Cysteine--tRNA ligase, cytoplasmic (CARS1) in Homo sapiens (entries 1 to 251 of 1006)

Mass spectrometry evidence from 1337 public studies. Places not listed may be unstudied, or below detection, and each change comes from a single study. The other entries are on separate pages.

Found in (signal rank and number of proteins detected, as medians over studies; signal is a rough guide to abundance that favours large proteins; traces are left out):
giant cell tumor of bone cells: rank 96 of 7000 (1 study)
RC-K8 cells: rank 200 of 7800 (1 study)
SNU-C5 cells (Homo sapiens with Escherichia coli): rank 300 of 9100 (1 study)
SNU-C5 cells: rank 290 of 8000 (1 study)
trophectoderm-like cells: rank 300 of 8600 (1 study)
fibroblasts (Homo sapiens with human cytomegalovirus): rank 270 of 6600 (1 study)
HFFF-TERT fibroblasts (Homo sapiens with Human betaherpesvirus 5): rank 280 of 7000 (2 studies, 270 to 290)
NCI-H929 cells: rank 330 of 8500 (1 study)
1BR3-hTERT cells: rank 320 of 7400 (1 study)
SaOS-2 cells: rank 320 of 7000 (1 study)
Hs 578T cells: rank 280 of 5600 (2 studies, 150 to 420)
naive pluripotent stem cells: rank 260 of 4300 (1 study)
fibroblasts (Homo sapiens with Murine respirovirus): rank 340 of 7300 (1 study)
HFFF-TERT fibroblasts (Homo sapiens with human cytomegalovirus): rank 300 of 5800 (1 study)
A549 cells (Homo sapiens with Simian adenovirus Y25 with Severe acute respiratory syndrome coronavirus 2): rank 320 of 6400 (1 study)
cultured breast cell line: rank 340 of 6900 (1 study)
PSN1 cells: rank 420 of 8900 (1 study)
mesangial cells: rank 380 of 6800 (1 study)
placenta barrier model: rank 400 of 7000 (1 study)
THP-1 macrophages (Homo sapiens with Vaccinia virus): rank 410 of 7200 (1 study)
urothelial cells: rank 430 of 7500 (1 study)
LM2 cells: rank 420 of 7400 (1 study)
HFFF2 cells: rank 400 of 6700 (1 study)
K029A cells: rank 400 of 6600 (1 study)
HFFF2 cells (Homo sapiens with Human betaherpesvirus 5): rank 410 of 6800 (1 study)
kidney tubular epithelial cells: rank 490 of 9200 (1 study)
cervical squamous cell carcinoma cells: rank 410 of 6300 (1 study)
osteosarcoma cells: rank 440 of 7100 (1 study)
urothelial cells (Homo sapiens with BK polyomavirus): rank 450 of 7500 (1 study)
osteoblasts: rank 440 of 7100 (1 study)
Panc-1 cells: rank 390 of 5600 (8 studies, middle half 320 to 580)
HFFF-TERT fibroblasts: rank 480 of 6900 (2 studies, 380 to 570)
GAMG cells: rank 470 of 6600 (1 study)
endothelial cells: rank 390 of 4300 (1 study)
HaCaT cells (Homo sapiens with Human alphaherpesvirus 1): rank 450 of 5800 (1 study)
mammary epithelial and breast cancer cell lines: rank 400 of 4300 (1 study)
cancer cell lines: rank 510 of 6900 (2 studies, 280 to 740)
NCH82 cells: rank 310 of 2600 (1 study)
NIH:OVCAR-3 cells: rank 430 of 4900 (1 study)
HFFF-TERT fibroblasts (Homo sapiens with Vaccinia virus): rank 520 of 6900 (2 studies, 400 to 640)
COR-L24 cells: rank 580 of 8500 (1 study)
testis: rank 480 of 5700 (1 study)
KM12C cells: rank 530 of 6800 (1 study)
MDA-MB-231-LM2 cells: rank 490 of 5600 (1 study)
H460 cells: rank 530 of 6500 (1 study)
meibomian gland carcinoma cells: rank 400 of 3800 (1 study)
T2 cells: rank 460 of 4700 (1 study)
luminal progenitor cells: rank 520 of 5800 (1 study)
A549-hACE2 cells (Homo sapiens with Severe acute respiratory syndrome coronavirus 2): rank 560 of 6700 (1 study)
HCCLM3 cells: rank 520 of 5800 (1 study)
JeKo-1 cells: rank 510 of 5500 (1 study)
LS180 cells: rank 720 of 11000 (1 study)
MRC-5 cells (Homo sapiens with Simian adenovirus Y25 with Severe acute respiratory syndrome coronavirus 2): rank 540 of 5900 (1 study)
iPSC-derived neuronal cells: rank 610 of 7600 (1 study)
bone marrow stromal stem cells: rank 420 of 3700 (1 study)
cancer-associated fibroblasts: rank 580 of 6700 (2 studies, 93 to 1100)
A549-hACE2 cells: rank 580 of 6700 (1 study)
synovial fibroblasts: rank 560 of 6000 (1 study)
H4 cells: rank 520 of 5100 (1 study)
urothelial tumoroids: rank 450 of 3800 (1 study)
Patu-T cells: rank 380 of 2800 (1 study)
pericytes: rank 590 of 6500 (1 study)
H441 cells: rank 640 of 7600 (3 studies, 620 to 1900)
iPSC-derived neural cells: rank 670 of 8300 (1 study)
OVSAHO cells: rank 520 of 5000 (1 study)
patient-derived tumoroids: rank 620 of 6600 (1 study)
KBM-7 cells: rank 670 of 7500 (1 study)
synovial membrane: rank 640 of 7000 (1 study)
differentiated neural progenitor cells: rank 590 of 5900 (1 study)
ovarian clear cell carcinoma cells: rank 610 of 6100 (1 study)
MKL-1 cells (Homo sapiens with Merkel cell polyomavirus): rank 490 of 3900 (1 study)
pericytes (Homo sapiens with Severe acute respiratory syndrome coronavirus 2): rank 630 of 6500 (1 study)
coronary artery smooth muscle cells: rank 490 of 3800 (1 study)
iPSC-derived astrocytes (Homo sapiens with JC polyomavirus): rank 690 of 7600 (1 study)
SW1463 cells: rank 740 of 8600 (1 study)
bone marrow mesenchymal stromal cells: rank 560 of 4800 (2 studies, 340 to 780)
TEX cells: rank 670 of 6800 (1 study)
lymphoma cell lines: rank 780 of 9100 (1 study)
premotor cortex: rank 500 of 3700 (1 study)
OCI-Ly1 cells: rank 730 of 7900 (1 study)
cortical organoids: rank 580 of 4900 (4 studies, 320 to 600)
pericytes (Homo sapiens with Human immunodeficiency virus 1 with Severe acute respiratory syndrome coronavirus 2): rank 670 of 6500 (1 study)
BJ fibroblasts: rank 420 of 2500 (1 study)
SUM159PT cells: rank 630 of 5600 (5 studies, 520 to 1700)
KM12SM cells: rank 690 of 6700 (1 study)
retinal pigment epithelium: rank 720 of 7100 (1 study)
mesenchymal stem cells: rank 670 of 6300 (3 studies, 630 to 970)
trophoblast stem cells: rank 610 of 5200 (2 studies, 220 to 1000)
stem cell-derived cerebral organoids: rank 640 of 5600 (1 study)
BLM cells: rank 750 of 7700 (1 study)
SK-MEL-2 cells: rank 700 of 6600 (1 study)
mammary xenograft tumor (Homo sapiens with Mus musculus): rank 790 of 8100 (1 study)
induced neurons: rank 670 of 5900 (5 studies, 540 to 1400)
ARPE-19 cells: rank 720 of 6600 (2 studies, 530 to 910)
H1299 cells: rank 760 of 7300 (3 studies, 420 to 820)
diffuse intrinsic pontine glioma cells: rank 520 of 3300 (1 study)
lung endothelial cells: rank 830 of 8500 (1 study)
iPSC-derived myoblasts: rank 680 of 5700 (1 study)
cholangiocytes: rank 780 of 7500 (1 study)
MDA-MB-468 cells: rank 680 of 5600 (5 studies, 360 to 850)
SW480 and SW620 cells: rank 550 of 3700 (1 study)
kidney endothelial cells: rank 840 of 8500 (1 study)
PANC-1 and stellate cell co-culture: rank 430 of 2200 (1 study)
prefrontal cortex: rank 650 of 5100 (2 studies, 540 to 770)
dental pulp stem cells: rank 600 of 4400 (1 study)
aortic smooth muscle cells: rank 670 of 5300 (1 study)
iPSC-derived neurons: rank 760 of 6800 (6 studies, 400 to 1200)
lentoid bodies: rank 860 of 8700 (1 study)
bronchial epithelial cells (Homo sapiens with Severe acute respiratory syndrome coronavirus 2): rank 680 of 5400 (1 study)
A-498 cells: rank 680 of 5300 (2 studies, 370 to 990)
iPSC-derived endothelial cells: rank 760 of 6700 (1 study)
exocrine pancreas: rank 710 of 5800 (2 studies, 450 to 970)
MCF7 and T47D cells: rank 800 of 7400 (1 study)
KM12 cells: rank 690 of 5500 (2 studies, 370 to 1000)
U1 cells (Homo sapiens with Human immunodeficiency virus 1): rank 750 of 6400 (1 study)
bone marrow plasma cells: rank 660 of 4900 (2 studies, 360 to 960)
blood outgrowth endothelial cells: rank 860 of 8300 (1 study)
HT-1080 cells: rank 670 of 5000 (5 studies, 450 to 1200)
HEK293T cells (Homo sapiens with Severe acute respiratory syndrome coronavirus 2): rank 690 of 5200 (1 study)
WaGa cells (Homo sapiens with Merkel cell polyomavirus): rank 620 of 4200 (1 study)
colon cancer cells: rank 750 of 6100 (1 study)
glioblastoma tumor: rank 540 of 3100 (1 study)
RERF-LC-KJ cells: rank 550 of 3300 (1 study)
bronchial epithelial cells (Homo sapiens with Severe acute respiratory syndrome-related coronavirus): rank 710 of 5400 (1 study)
UPMM2 cells: rank 530 of 3000 (1 study)
JJN-3 cells: rank 890 of 8400 (1 study)
brown adipocytes: rank 540 of 3100 (1 study)
SiHa cells (Homo sapiens with Human papillomavirus type 16): rank 620 of 3900 (1 study)
low-grade serous ovarian cancer cells: rank 570 of 3400 (1 study)
Hep3B2.1-7 cells: rank 800 of 6600 (1 study)
NCI-H1568 cells: rank 850 of 7200 (1 study)
BJ-5ta cells: rank 800 of 6400 (1 study)
ERα-CALUX cells: rank 700 of 4700 (1 study)
myoblasts (Homo sapiens with Zika virus): rank 590 of 3300 (1 study)
H4 neuroglioma cells: rank 600 of 3500 (1 study)
SGBS preadipocytes: rank 530 of 2600 (1 study)
GSC456 glioblastoma stem cells: rank 860 of 7000 (1 study)
brain endothelial cells: rank 950 of 8500 (1 study)
liver endothelial cells: rank 950 of 8400 (1 study)
WI-38 cells: rank 520 of 2500 (1 study)
pleura: rank 770 of 5500 (1 study)
induced pluripotent stem cells: rank 870 of 7000 (20 studies, middle half 750 to 1200)
SW620 cells: rank 840 of 6500 (5 studies, 440 to 1000)
dermal microvascular endothelial cells: rank 850 of 6700 (2 studies, 390 to 1300)
U937 cells: rank 800 of 5800 (5 studies, 510 to 1100)
CD4+ T cells: rank 920 of 7700 (3 studies, 840 to 4800)
low-grade serous ovarian carcinoma cell lines: rank 780 of 5500 (1 study)
CD4+CCR6+ T cells: rank 740 of 5000 (1 study)
WM-266-4 cells: rank 520 of 2500 (1 study)
U2OS cells: rank 740 of 5000 (19 studies, middle half 560 to 980)
Hs68 cells: rank 360 of 1200 (1 study)
renal proximal tubular epithelial cells: rank 920 of 7500 (1 study)
A375R cells: rank 800 of 5600 (1 study)
1321N1 cells: rank 1100 of 11000 (1 study)
memory T cells: rank 800 of 5500 (1 study)
SK-HEP-1 cells: rank 650 of 3600 (1 study)
UPMD2 cells: rank 610 of 3200 (1 study)
tumor pericytes: rank 810 of 5600 (1 study)
renal proximal tubular epithelial cells (Homo sapiens with BK polyomavirus): rank 940 of 7500 (1 study)
cardiac endothelial cells: rank 990 of 8400 (1 study)
NCI-H660 cells: rank 1100 of 9500 (1 study)
cultured cancer cells: rank 1000 of 8300 (1 study)
UPMM3 cells: rank 620 of 3200 (1 study)
DKFZ-BT40 cells: rank 820 of 5600 (1 study)
SK-MEL-147 cells: rank 980 of 8000 (1 study)
Panc 10.05 cells: rank 810 of 5500 (1 study)
SW480 cells: rank 900 of 6700 (8 studies, middle half 640 to 1200)
prostate cancer organoids: rank 920 of 7100 (1 study)
A549 cells (Homo sapiens with Influenza B virus): rank 800 of 5300 (1 study)
HAP1 cells: rank 920 of 7000 (12 studies, middle half 760 to 1300)
PeTa cells: rank 670 of 3700 (1 study)
KM12L4a cells: rank 830 of 5600 (1 study)
urothelial tumor cells: rank 670 of 3700 (1 study)
A549 cells: rank 860 of 6100 (32 studies, middle half 600 to 1100)
MEL202 R625G-DEG cells: rank 990 of 7900 (1 study)
UM-UC-3 cells: rank 720 of 4100 (2 studies, 430 to 1000)
pancreatic cancer cell lines: rank 660 of 3500 (1 study)
SK-N-SH cells (Homo sapiens with Severe acute respiratory syndrome coronavirus 2): rank 760 of 4600 (1 study)
hippocampal graft (Homo sapiens with Mus musculus): rank 980 of 7600 (1 study)
WM239A cells: rank 950 of 7200 (1 study)
HCT116 cells: rank 820 of 5400 (32 studies, middle half 580 to 1100)
organotypic epidermis: rank 920 of 6700 (1 study)
A549-ACE2 cells (Homo sapiens with Severe acute respiratory syndrome coronavirus 2): rank 850 of 5700 (3 studies, 400 to 1400)
pluripotent stem cells: rank 850 of 5600 (1 study)
SCC13 cells: rank 750 of 4400 (1 study)
SW1990 cells: rank 960 of 7000 (1 study)
breast: rank 880 of 5900 (3 studies, 880 to 1300)
N/TERT keratinocytes: rank 790 of 4700 (1 study)
A549 cells (Homo sapiens with Influenza A virus): rank 970 of 7100 (4 studies, 720 to 1800)
midbrain organoids: rank 770 of 4400 (2 studies, 570 to 960)
glioma stem cells: rank 980 of 7000 (3 studies, 800 to 1400)
LPS141 cells: rank 960 of 6600 (1 study)
HPNE cells: rank 830 of 4900 (1 study)
neural stem cells: rank 1100 of 8400 (2 studies, 1000 to 1100)
SNU-423 cells: rank 960 of 6600 (1 study)
MDA-MB-231 cells: rank 790 of 4500 (37 studies, middle half 500 to 1000)
A549-ACE2 cells: rank 890 of 5700 (3 studies, 440 to 1400)
HT-29 cells: rank 1000 of 7100 (6 studies, 630 to 2500)
KMS-34 cells: rank 810 of 4700 (1 study)
iPSC-derived cardiomyocyte differentiation culture: rank 790 of 4400 (1 study)
internal thoracic artery endothelial cells: rank 660 of 3000 (1 study)
Ramos cells: rank 810 of 4500 (5 studies, 770 to 1300)
myoblasts: rank 620 of 2700 (2 studies, 520 to 720)
A375 cells: rank 920 of 5800 (15 studies, middle half 610 to 990)
CHME3 cells: rank 740 of 3800 (1 study)
hESC-derived organoids: rank 1000 of 7200 (1 study)
K562 cells: rank 930 of 5900 (22 studies, middle half 700 to 1200)
LNCaP cells: rank 860 of 5000 (8 studies, middle half 470 to 1200)
activated CD4+ T cells: rank 720 of 3400 (1 study)
dermal lymphatic endothelial cells: rank 830 of 4600 (1 study)
fibroblasts (Homo sapiens with Human betaherpesvirus 5): rank 1000 of 6900 (1 study)
Jurkat cells: rank 920 of 5600 (19 studies, middle half 660 to 1200)
bronchial epithelial cells: rank 740 of 3700 (3 studies, 700 to 1200)
ABC-1 cells: rank 710 of 3300 (1 study)
frontal cortex: rank 740 of 3700 (5 studies, 380 to 1900)
trophectoderm stem cells: rank 670 of 3000 (1 study)
OECM-1 cells: rank 1000 of 6700 (1 study)
A549 cells (Homo sapiens with Human adenovirus C serotype 5): rank 920 of 5600 (1 study)
A431/CCKBR cells: rank 730 of 3500 (1 study)
dermal fibroblasts: rank 900 of 5300 (10 studies, middle half 720 to 1100)
pancreatic islets: rank 850 of 4700 (3 studies, 840 to 1800)
choroid plexus organoids: rank 990 of 6300 (1 study)
naive T cells: rank 920 of 5400 (1 study)
OE19 cells: rank 710 of 3200 (1 study)
lymphoblastoid cells: rank 760 of 3600 (2 studies, 690 to 820)
pancreas: rank 760 of 3600 (6 studies, 540 to 2600)
BT-20 cells: rank 990 of 6000 (2 studies, 720 to 1300)
oocytes: rank 560 of 1900 (1 study)
aortic endothelial cells: rank 1000 of 6100 (2 studies, 990 to 1000)
HFF-1 cells: rank 870 of 4700 (4 studies, 770 to 1600)
hepatocyte-like cells: rank 730 of 3300 (1 study)
colorectal cancer organoids: rank 1000 of 6200 (3 studies, 280 to 1300)
AML blasts: rank 970 of 5800 (2 studies, 950 to 990)
RKO cells: rank 880 of 4700 (8 studies, middle half 670 to 1200)
SD-1 cells: rank 970 of 5700 (1 study)
intestinal epithelial cell monolayers: rank 950 of 5500 (1 study)
KURAMOCHI cells: rank 920 of 5100 (1 study)
KG-1a cells: rank 1000 of 6000 (1 study)
HFF-1 cells (Homo sapiens with Monkeypox virus): rank 710 of 3000 (1 study)
iPSC-derived cortical neurons: rank 960 of 5500 (2 studies, 210 to 1700)
MRC-5 cells: rank 770 of 3500 (3 studies, 520 to 930)
hepatic stellate cells: rank 1000 of 6400 (1 study)
HMC3 cells: rank 1200 of 8100 (2 studies, 460 to 1900)
pluripotent stem cell-derived neurons: rank 830 of 4100 (1 study)
HUVEC: rank 1000 of 6000 (7 studies, 440 to 1200)
bone marrow mesenchymal stem cells: rank 820 of 4000 (3 studies, 290 to 1100)
embryonic stem cells: rank 1100 of 7100 (6 studies, 680 to 1800)
tumor: rank 1000 of 6200 (1 study)
MD55A3 cells: rank 1100 of 7700 (1 study)
A673 cells: rank 1000 of 5900 (2 studies, 960 to 1100)
adipocytes: rank 800 of 3700 (2 studies, 620 to 990)